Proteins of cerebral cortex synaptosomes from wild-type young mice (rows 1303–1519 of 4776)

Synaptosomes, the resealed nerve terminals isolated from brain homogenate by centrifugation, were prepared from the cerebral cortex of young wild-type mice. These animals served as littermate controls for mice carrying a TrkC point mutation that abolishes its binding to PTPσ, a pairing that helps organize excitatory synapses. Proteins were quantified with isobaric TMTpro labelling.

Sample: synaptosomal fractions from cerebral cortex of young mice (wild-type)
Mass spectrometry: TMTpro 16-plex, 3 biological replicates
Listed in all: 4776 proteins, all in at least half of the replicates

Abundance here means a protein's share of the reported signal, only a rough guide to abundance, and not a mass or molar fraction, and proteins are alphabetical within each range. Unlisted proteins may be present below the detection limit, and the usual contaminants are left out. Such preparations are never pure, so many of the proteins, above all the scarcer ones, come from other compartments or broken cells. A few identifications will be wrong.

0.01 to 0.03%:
Abcf2 – ATP-binding cassette sub-family F member 2 [Q99LE6]
Abhd16a – Phosphatidylserine lipase ABHD16A [Q9Z1Q2]  known location: membrane
Acad8 – Isobutyryl-CoA dehydrogenase, mitochondrial [Q9D7B6]  known location: mitochondrion
Acap2 – Arf-GAP with coiled-coil, ANK repeat and PH domain-containing protein 2 [Q6ZQK5]  known location: endosome membrane and cell membrane
Aco1 – Cytoplasmic aconitate hydratase [P28271]  known location: cytoplasm and cytosol
Actr10 – Actin-related protein 10 [Q9QZB7]  known location: cytoplasm and cytoskeleton
Adk – Adenosine kinase [P55264]  known location: nucleus and cytoplasm
Adss2 – Adenylosuccinate synthetase isozyme 2 [P46664]  known location: cytoplasm and mitochondrion
Ahcy – Adenosylhomocysteinase [P50247]  known location: cytoplasm and melanosome
Ahcyl2 – Putative adenosylhomocysteinase 3 [Q68FL4]  known location: cytoplasm and microsome
Akr7a2 – Aflatoxin B1 aldehyde reductase member 2 [Q8CG76]  known location: mitochondrion and Golgi
Aldh1a1 – Aldehyde dehydrogenase 1A1 [P24549]  known location: cytoplasm and cytosol
Ap3b1/Ap3b2 – AP-3 complex subunit beta-1 [Q9Z1T1]  known location: cytoplasmic vesicle and clathrin-coated vesicle membrane
Apool – MICOS complex subunit Mic27 [Q78IK4]  known location: mitochondrion
Arhgap21 – Rho GTPase-activating protein 21 [Q6DFV3]  known location: Golgi and cell junction
Arhgap23 – Rho GTPase-activating protein 23 [Q69ZH9]
Arl8a – ADP-ribosylation factor-like protein 8A [Q8VEH3]  known location: late endosome membrane and lysosome
Arvcf – Splicing regulator ARVCF [P98203]  known location: cell junction and adherens junction
Asah1 – Acid ceramidase [Q9WV54]  known location: lysosome and secreted
Atic – Bifunctional purine biosynthesis protein ATIC [Q9CWJ9]  known location: cytoplasm and cytosol
Atp5mf – ATP synthase F(0) complex subunit f, mitochondrial [P56135]  known location: mitochondrion
Atp9a – Probable phospholipid-transporting ATPase IIA [O70228]  known location: early endosome membrane and recycling endosome membrane
Atxn10 – Ataxin-10 [P28658]  known location: cytoplasm and perinuclear region
Bcas3 – BCAS3 microtubule associated cell migration factor [Q8CCN5]  known location: nucleus and cytoplasm
Bckdha – 2-oxoisovalerate dehydrogenase subunit alpha, mitochondrial [P50136]  known location: mitochondrion
Bcr/Abr – Breakpoint cluster region protein [Q6PAJ1]  known location: postsynaptic density and cell projection
Bltp1 – Bridge-like lipid transfer protein family member 1 [A2AAE1]  known location: cell membrane and endoplasmic reticulum
Bmpr2 – Bone morphogenetic protein receptor type-2 [O35607]  known location: cell membrane
Btbd8 – BTB/POZ domain-containing protein 8 [D3YUB6]  known location: cell projection and axon
Cacnb4 – Voltage-dependent L-type calcium channel subunit beta-4 [Q8R0S4]
Calu – Calumenin [O35887]  known location: endoplasmic reticulum and Golgi
Capza1/Capza2 – F-actin-capping protein subunit alpha-1 [P47753]  known location: cytoplasm and cytoskeleton
Ccdc177 – Coiled-coil domain-containing protein 177 [Q3UHB8]
Ccdc51 – Mitochondrial potassium channel [Q3URS9]  known location: mitochondrion
Ccny – Cyclin-Y [Q8BGU5]  known location: cell membrane
Cdh11 – Cadherin-11 [P55288]  known location: cell membrane
Cdkl5/Cdk5 – Cyclin-dependent kinase-like 5 [Q3UTQ8]  known location: nucleus and cytoplasm
Chchd6 – MICOS complex subunit Mic25 [Q91VN4]  known location: mitochondrion
Clic4 – Chloride intracellular channel protein 4 [Q9QYB1]  known location: cytoplasm and cytoskeleton
Clpb – Mitochondrial disaggregase [Q60649]  known location: mitochondrion
Cmpk1 – UMP-CMP kinase [Q9DBP5]  known location: nucleus and cytoplasm
Cndp2 – Cytosolic non-specific dipeptidase [Q9D1A2]  known location: cytoplasm
Coasy – Bifunctional coenzyme A synthase [Q9DBL7]  known location: cytoplasm and mitochondrion
Cops2 – COP9 signalosome complex subunit 2 [P61202]  known location: cytoplasm and nucleus
Cops3 – COP9 signalosome complex subunit 3 [O88543]  known location: cytoplasm and nucleus
Cotl1 – Coactosin-like protein [Q9CQI6]  known location: cytoplasm and cytoskeleton
Cpd/Cnp – Carboxypeptidase D [O89001]  known location: cell membrane
Cpne4 – Copine-4 [Q8BLR2]
Cpne7 – Copine-7 [Q0VE82]  known location: cytoplasm and nucleus
Crk – Adapter molecule crk [Q64010]  known location: cytoplasm and cell membrane
Crtac1 – Cartilage acidic protein 1 [Q8R555]  known location: secreted and extracellular space
Cse1l – Exportin-2 [Q9ERK4]  known location: cytoplasm and nucleus
Csnk1d – Casein kinase I isoform delta [Q9DC28]  known location: cytoplasm and nucleus
Csnk2b – Casein kinase II subunit beta [P67871]  known location: nucleus
Cspg4 – Chondroitin sulfate proteoglycan 4 [Q8VHY0]  known location: cell membrane and apical cell membrane
Ctbp1 – C-terminal-binding protein 1 [O88712]  known location: cytoplasm and nucleus
Ctnna1 – Catenin alpha-1 [P26231]  known location: cytoplasm and cytoskeleton
Cyld – Ubiquitin carboxyl-terminal hydrolase CYLD [Q80TQ2]  known location: cytoplasm and perinuclear region
Dagla – Diacylglycerol lipase-alpha [Q6WQJ1]  known location: cell membrane and cell projection
Ddah2/Ddah1 – Putative hydrolase DDAH2 [Q99LD8]  known location: cytoplasm and mitochondrion
Decr1 – 2,4-dienoyl-CoA reductase [(3E)-enoyl-CoA-producing], mitochondrial [Q9CQ62]  known location: mitochondrion
Dmd – Dystrophin [P11531]  known location: cell membrane and sarcolemma
Dnajc7 – DnaJ homolog subfamily C member 7 [Q9QYI3]  known location: cytoplasm and nucleus
Doc2a/Doc2b/Rph3a – Double C2-like domain-containing protein alpha [Q7TNF0]  known location: cytoplasmic vesicle and secretory vesicle
Dync1li2 – Cytoplasmic dynein 1 light intermediate chain 2 [Q6PDL0]  known location: cytoplasm and cytoskeleton
Eef1d – Elongation factor 1-delta [P57776]  known location: nucleus
Ehd1 – EH domain-containing protein 1 [Q9WVK4]  known location: recycling endosome membrane and early endosome membrane
Eif3c – Eukaryotic translation initiation factor 3 subunit C [Q8R1B4]  known location: cytoplasm
Eif4a2 – Eukaryotic initiation factor 4A-II [P10630]
Eif4h – Eukaryotic translation initiation factor 4H [Q9WUK2]  known location: cytoplasm and perinuclear region
Emd – Emerin [O08579]  known location: nucleus
Esd – S-formylglutathione hydrolase [Q9R0P3]  known location: cytoplasm and cytoplasmic vesicle
Exog – Nuclease EXOG, mitochondrial [Q8C163]  known location: mitochondrion
Faf2 – FAS-associated factor 2 [Q3TDN2]  known location: cytoplasm and lipid droplet
Fahd1 – Oxaloacetate tautomerase FAHD1, mitochondrial [Q8R0F8]  known location: mitochondrion and cytoplasm
Fam171b – Protein FAM171B [Q14CH0]  known location: cytoplasmic granule and membrane
Fbxo2 – F-box only protein 2 [Q80UW2]  known location: cytoplasm and microsome membrane
Fermt2 – Fermitin family homolog 2 [Q8CIB5]  known location: cytoplasm and cell cortex
Flad1 – FAD synthase [Q8R123]  known location: cytoplasm
Fmnl2 – Formin-like protein 2 [A2APV2]
Frrs1l – DOMON domain-containing protein FRRS1L [B1AXV0]  known location: cell membrane and synapse
Fxr1 – RNA-binding protein FXR1 [Q61584]  known location: cytoplasm and cytoplasmic ribonucleoprotein granule
G3bp2 – Ras GTPase-activating protein-binding protein 2 [P97379]  known location: cytoplasm and stress granule
G6pdx – Glucose-6-phosphate 1-dehydrogenase X [Q00612]  known location: cytoplasm and cytosol
Gabarapl2/Gabarapl1 – Gamma-aminobutyric acid receptor-associated protein-like 2 [P60521]  known location: cytoplasmic vesicle and autophagosome
Gas7 – Growth arrest-specific protein 7 [Q60780]  known location: cytoplasm
Gcdh – Glutaryl-CoA dehydrogenase, mitochondrial [Q60759]  known location: mitochondrion
Git1 – ARF GTPase-activating protein GIT1 [Q68FF6]  known location: cytoplasm and presynapse
Gldc – Glycine dehydrogenase (decarboxylating), mitochondrial [Q91W43]  known location: mitochondrion
Gnl1 – Guanine nucleotide-binding protein-like 1 [P36916]
Gorasp2/Gorasp1 – Golgi reassembly-stacking protein 2 [Q99JX3]  known location: Golgi and endoplasmic reticulum
Gpx4 – Phospholipid hydroperoxide glutathione peroxidase GPX4 [O70325]  known location: mitochondrion and cytoplasm
Gspt1/Gspt2 – Eukaryotic peptide chain release factor GTP-binding subunit ERF3A [Q8R050]
Gsta4 – Glutathione S-transferase A4 [P24472]  known location: cytoplasm
Gstz1 – Maleylacetoacetate isomerase [Q9WVL0]  known location: cytoplasm
Hcn2 – Potassium/sodium hyperpolarization-activated cyclic nucleotide-gated channel 2 [O88703]  known location: cell membrane
Hectd3 – E3 ubiquitin-protein ligase HECTD3 [Q3U487]  known location: cytoplasm and perinuclear region
Hibadh – 3-hydroxyisobutyrate dehydrogenase, mitochondrial [Q99L13]  known location: mitochondrion
Hibch – 3-hydroxyisobutyryl-CoA hydrolase, mitochondrial [Q8QZS1]  known location: mitochondrion
Hmgcs1 – Hydroxymethylglutaryl-CoA synthase, cytoplasmic [Q8JZK9]  known location: cytoplasm
Hook3 – Protein Hook homolog 3 [Q8BUK6]  known location: cytoplasm and cytoskeleton
Inf2 – Inverted formin-2 [Q0GNC1]  known location: cytoplasm and perinuclear region
Inpp4a – Inositol polyphosphate-4-phosphatase type I A [Q9EPW0]  known location: early endosome membrane and recycling endosome membrane
Ipo7 – Importin-7 [Q9EPL8]  known location: cytoplasm and nucleus
Ist1 – IST1 homolog [Q9CX00]  known location: cytoplasmic vesicle and cytoplasm
Itm2c – Integral membrane protein 2C [Q91VK4]  known location: lysosome and cell membrane
Itsn2/Itsn1 – Intersectin-2 [Q9Z0R6]  known location: cytoplasm
Kcnj10 – ATP-sensitive inward rectifier potassium channel 10 [Q9JM63]  known location: membrane and basolateral cell membrane
Kiaa1549 – UPF0606 protein KIAA1549 [Q68FD9]  known location: membrane and cell projection
Kif3a – Kinesin-like protein KIF3A [P28741]  known location: cytoplasm and cytoskeleton
Lactb – Serine beta-lactamase-like protein LACTB, mitochondrial [Q9EP89]  known location: mitochondrion
Lars1 – Leucine--tRNA ligase, cytoplasmic [Q8BMJ2]  known location: cytoplasm
Lars2 – Probable leucine--tRNA ligase, mitochondrial [Q8VDC0]  known location: mitochondrion
Llgl1 – Lethal(2) giant larvae protein homolog 1 [Q80Y17]  known location: early endosome membrane and Golgi
Lmtk3 – Serine/threonine-protein kinase LMTK3 [Q5XJV6]  known location: membrane and cell projection
Magi1 – Membrane-associated guanylate kinase, WW and PDZ domain-containing protein 1 [Q6RHR9]  known location: cytoplasm and cell membrane
Mark1 – Serine/threonine-protein kinase MARK1 [Q8VHJ5]  known location: cell membrane and cytoplasm
Mars1 – Methionine--tRNA ligase, cytoplasmic [Q68FL6]  known location: cytoplasm and cytosol
Mat2a – S-adenosylmethionine synthase isoform type-2 [Q3THS6]
Mblac2 – Acyl-coenzyme A thioesterase MBLAC2 [Q8BL86]  known location: endoplasmic reticulum and cell membrane
Mccc2 – Methylcrotonoyl-CoA carboxylase beta chain, mitochondrial [Q3ULD5]  known location: mitochondrion
Mia2 – Melanoma inhibitory activity protein 2 [Q91ZV0]  known location: endoplasmic reticulum
Mpc1 – Mitochondrial pyruvate carrier 1 [P63030]  known location: mitochondrion
Mrpl1 – Large ribosomal subunit protein uL1m [Q99N96]  known location: mitochondrion
Mydgf – Myeloid-derived growth factor [Q9CPT4]  known location: secreted and endoplasmic reticulum
Nadk2 – NAD kinase 2, mitochondrial [Q8C5H8]  known location: mitochondrion
Nckipsd – NCK-interacting protein with SH3 domain [Q9ESJ4]  known location: nucleus
Ncln – BOS complex subunit NCLN [Q8VCM8]  known location: endoplasmic reticulum
Ndrg4 – Protein NDRG4 [Q8BTG7]  known location: cytoplasm and cytosol
Nln – Neurolysin, mitochondrial [Q91YP2]  known location: mitochondrion and cytoplasm
Ntrk3/Ntrk2 – NT-3 growth factor receptor [Q6VNS1]  known location: membrane
Nudt3 – Diphosphoinositol polyphosphate phosphohydrolase 1 [Q9JI46]  known location: cytoplasm and nucleus
Pcbp1 – Poly(rC)-binding protein 1 [P60335]  known location: nucleus and cytoplasm
Pde4d – 3',5'-cyclic-AMP phosphodiesterase 4D [Q01063]  known location: cytoplasm and membrane
Pdpr – Pyruvate dehydrogenase phosphatase regulatory subunit, mitochondrial [Q7TSQ8]  known location: mitochondrion
Pdxp – Chronophin [P60487]  known location: cytoplasm and cytosol
Picalm – Phosphatidylinositol-binding clathrin assembly protein [Q7M6Y3]  known location: cell membrane and membrane
Pitpnc1 – Cytoplasmic phosphatidylinositol transfer protein 1 [Q8K4R4]  known location: cytoplasm and nucleus
Plaa – Phospholipase A-2-activating protein [P27612]  known location: nucleus and cytoplasm
Plch2 – 1-phosphatidylinositol 4,5-bisphosphate phosphodiesterase eta-2 [A2AP18]  known location: cytoplasm and cell membrane
Plxnd1 – Plexin-D1 [Q3UH93]  known location: cell membrane and cell projection
Pnpla8 – Calcium-independent phospholipase A2-gamma [Q8K1N1]  known location: endoplasmic reticulum and mitochondrion
Ppa1 – Inorganic pyrophosphatase [Q9D819]  known location: cytoplasm
Ppa2 – Inorganic pyrophosphatase 2, mitochondrial [Q91VM9]  known location: mitochondrion
Ppif – Peptidyl-prolyl cis-trans isomerase F, mitochondrial [Q99KR7]  known location: mitochondrion
Ppp1ca – Serine/threonine-protein phosphatase PP1-alpha catalytic subunit [P62137]  known location: cytoplasm and nucleus
Ppp1cb – Serine/threonine-protein phosphatase PP1-beta catalytic subunit [P62141]  known location: cytoplasm and nucleus
Ppp1r21 – Protein phosphatase 1 regulatory subunit 21 [Q3TDD9]  known location: early endosome
Prepl – Prolyl endopeptidase-like [Q8C167]  known location: cytoplasm and cytosol
Prrt3 – Proline-rich transmembrane protein 3 [Q6PE13]  known location: membrane
Psd – PH and SEC7 domain-containing protein 1 [Q5DTT2]  known location: cell membrane and cell projection
Psma5 – Proteasome subunit alpha type-5 [Q9Z2U1]  known location: cytoplasm and nucleus
Psmb6 – Proteasome subunit beta type-6 [Q60692]  known location: cytoplasm and nucleus
Psmd8 – 26S proteasome non-ATPase regulatory subunit 8 [Q9CX56]
Ptges3 – Prostaglandin E synthase 3 [Q9R0Q7]  known location: cytoplasm
Ptpn23 – Tyrosine-protein phosphatase non-receptor type 23 [Q6PB44]  known location: nucleus and cytoplasm
Ptpra – Receptor-type tyrosine-protein phosphatase alpha [P18052]  known location: cell membrane and cell junction
Ptprn2 – Receptor-type tyrosine-protein phosphatase N2 [P80560]  known location: cytoplasmic vesicle and secretory vesicle membrane
Ptrh2 – Peptidyl-tRNA hydrolase 2, mitochondrial [Q8R2Y8]  known location: mitochondrion
Pycr2 – Pyrroline-5-carboxylate reductase 2 [Q922Q4]  known location: cytoplasm and mitochondrion
Rab23 – Ras-related protein Rab-23 [P35288]  known location: cell membrane and cytoplasm
Rab31/Rab22a – Ras-related protein Rab-31 [Q921E2]  known location: early endosome and Golgi
Rab39b – Ras-related protein Rab-39B [Q8BHC1]  known location: cell membrane and cytoplasmic vesicle membrane
Rab5a – Ras-related protein Rab-5A [Q9CQD1]  known location: cell membrane and early endosome membrane
Rabggta – Geranylgeranyl transferase type-2 subunit alpha [Q9JHK4]
Rad23b/Rad23a – UV excision repair protein RAD23 homolog B [P54728]  known location: nucleus and cytoplasm
Rala – Ras-related protein Ral-A [P63321]  known location: cell membrane and cleavage furrow
Ralb/Rala – Ras-related protein Ral-B [Q9JIW9]  known location: cell membrane and midbody
Rap1gap – Rap1 GTPase-activating protein 1 [A2ALS5]  known location: Golgi
Rb1cc1 – RB1-inducible coiled-coil protein 1 [Q9ESK9]  known location: nucleus and cytoplasm
Rftn2 – Raftlin-2 [Q8CHX7]  known location: cell membrane
Rhot2 – Mitochondrial Rho GTPase 2 [Q8JZN7]  known location: mitochondrion
Rida – 2-iminobutanoate/2-iminopropanoate deaminase [P52760]  known location: cytoplasm and nucleus
Rnpep – Aminopeptidase B [Q8VCT3]  known location: secreted
Rpl14 – Large ribosomal subunit protein eL14 [Q9CR57]  known location: cytoplasm
Rpl18 – Large ribosomal subunit protein eL18 [P35980]  known location: cytoplasm and cytosol
Rpl24 – Large ribosomal subunit protein eL24 [Q8BP67]  known location: cytoplasm
Rps3a – Small ribosomal subunit protein eS1 [P97351]  known location: cytoplasm and nucleus
Rps9 – Small ribosomal subunit protein uS4 [Q6ZWN5]  known location: cytoplasm and nucleus
Rras – Ras-related protein R-Ras [P10833]  known location: cell membrane
Ruvbl2 – RuvB-like 2 [Q9WTM5]  known location: nucleus and nucleoplasm
Sar1a/Sar1b – Small COPII coat GTPase SAR1A [P36536]  known location: endoplasmic reticulum and Golgi
Sec63 – Translocation protein SEC63 homolog [Q8VHE0]  known location: endoplasmic reticulum
Sel1l – Protein sel-1 homolog 1 [Q9Z2G6]  known location: endoplasmic reticulum
Sgtb – Small glutamine-rich tetratricopeptide repeat-containing protein beta [Q8VD33]
Shroom2 – Protein Shroom2 [A2ALU4]  known location: apical cell membrane and cell junction
Slc27a1 – Long-chain fatty acid transport protein 1 [Q60714]  known location: cell membrane and mitochondrion
Slc30a3 – Probable proton-coupled zinc antiporter SLC30A3 [P97441]  known location: cytoplasmic vesicle and secretory vesicle
Slc30a9 – Proton-coupled zinc antiporter SLC30A9, mitochondrial [Q5IRJ6]  known location: mitochondrion and nucleus
Slc4a7/Slc4a10 – Sodium bicarbonate cotransporter 3 [Q8BTY2]  known location: basolateral cell membrane and apical cell membrane
Smap2 – Stromal membrane-associated protein 2 [Q7TN29]  known location: cytoplasm
Snx1 – Sorting nexin-1 [Q9WV80]  known location: endosome membrane and Golgi
Snx4 – Sorting nexin-4 [Q91YJ2]  known location: early endosome and early endosome membrane
Sort1 – Sortilin [Q6PHU5]  known location: Golgi and endosome membrane
Spag9 – C-Jun-amino-terminal kinase-interacting protein 4 [Q58A65]  known location: cytoplasm and perinuclear region
Spr – Sepiapterin reductase [Q64105]  known location: cytoplasm
Srpra – Signal recognition particle receptor subunit alpha [Q9DBG7]  known location: endoplasmic reticulum
Srr – Serine racemase [Q9QZX7]
Stam – Signal transducing adapter molecule 1 [P70297]  known location: cytoplasm and early endosome membrane
Stt3b – Dolichyl-diphosphooligosaccharide--protein glycosyltransferase subunit STT3B [Q3TDQ1]  known location: endoplasmic reticulum
Sugt1 – Protein SGT1 homolog [Q9CX34]  known location: cytoplasm and nucleus
Syngr3 – Synaptogyrin-3 [Q8R191]  known location: cytoplasmic vesicle and secretory vesicle
Synpo – Synaptopodin [Q8CC35]  known location: cytoplasm and cytoskeleton
Them6 – Protein THEM6 [Q80ZW2]  known location: secreted
Tmcc1/Tmcc2 – Transmembrane and coiled-coil domains protein 1 [Q69ZZ6]  known location: endoplasmic reticulum
Tollip – Toll-interacting protein [Q9QZ06]  known location: cytoplasm and endosome
Tppp3 – Tubulin polymerization-promoting protein family member 3 [Q9CRB6]  known location: cytoplasm and cytoskeleton
Tprg1l – Tumor protein p63-regulated gene 1-like protein [Q9DBS2]  known location: cytoplasmic vesicle and secretory vesicle
Trim3 – Tripartite motif-containing protein 3 [Q9R1R2]  known location: cytoplasm and early endosome
Tsfm – Elongation factor Ts, mitochondrial [Q9CZR8]  known location: mitochondrion
Ttyh1 – Protein tweety homolog 1 [Q9D3A9]  known location: cell membrane
Ttyh3 – Protein tweety homolog 3 [Q6P5F7]  known location: cell membrane
Vcan – Versican core protein [Q62059]  known location: secreted and extracellular space
Vcpip1 – Deubiquitinating protein VCPIP1 [Q8CDG3]  known location: nucleus and cytoplasm
Vps26a/Vps26b – Vacuolar protein sorting-associated protein 26A [P40336]  known location: cytoplasm and endosome membrane
Wbp2 – WW domain-binding protein 2 [P97765]  known location: cytoplasm and nucleus
Ylpm1/N4bp2l2/Cnp – YLP motif-containing protein 1 [Q9R0I7]  known location: nucleus